## zwf, Glucose-6-phosphate 1-dehydrogenase in Staphylococcus aureus

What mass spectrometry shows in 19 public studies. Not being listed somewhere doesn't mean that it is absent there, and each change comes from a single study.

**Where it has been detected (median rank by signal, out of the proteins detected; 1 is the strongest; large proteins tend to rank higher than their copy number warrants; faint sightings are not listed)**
  cultured cells  rank 210 of 1300 (18 studies, middle half 170 to 270)

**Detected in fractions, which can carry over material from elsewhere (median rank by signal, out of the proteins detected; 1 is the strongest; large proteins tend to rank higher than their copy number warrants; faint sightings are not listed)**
  cultured cells, cytoplasm  rank 160 of 730 (1 study)
  cultured cells, culture medium  rank 260 of 1400 (1 study)